# Pyruvate dehydrogenase inhibitor (pdhI), Bacillus subtilis

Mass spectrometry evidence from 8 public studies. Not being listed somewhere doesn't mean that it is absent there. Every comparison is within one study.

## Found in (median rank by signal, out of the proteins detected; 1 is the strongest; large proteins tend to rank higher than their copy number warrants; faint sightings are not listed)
• cultured cells; rank 490 of 1800 (4 studies, 280 to 960)
• pellicle biofilm; rank 910 of 2500 (1 study)
• spores; rank 930 of 1300 (1 study)
• spores and germinating cells; rank 1000 of 1500 (1 study)

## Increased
• cytosolic proteins of Bacillus subtilis 168 trp+ grown in Belitsky minimal medium; 1 mM diamide for 1 h vs untreated control: 2.7-fold (n=3)
• Bacillus subtilis PY79 cells with clean deletion of rsbRA-rsbS and all other stressosome components; 3% ethanol (60 min) vs untreated, in stressosome deletion strain: 3.8-fold (n=3)
• Bacillus subtilis PY79 cells with stop codons in rsbRA and rsbS and deletion of other stressosome components; 3% ethanol (60 min) vs untreated, in rsbRA/rsbS stop-codon strain: 3.9-fold (n=3)
• Bacillus subtilis cultures grown in LB medium at 37 °C; 15 min at 54 °C vs before heat shock, ymcA deletion: 4.2-fold (n=3)

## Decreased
• Bacillus subtilis cultures grown in LB medium at 37 °C; ymcA deletion vs wild type, before heat shock: 8.9-fold (n=3)
• pellicle biofilm of Bacillus subtilis NCIB 3610; 32 h vs 8 h of biofilm growth: 1.8-fold (n=3)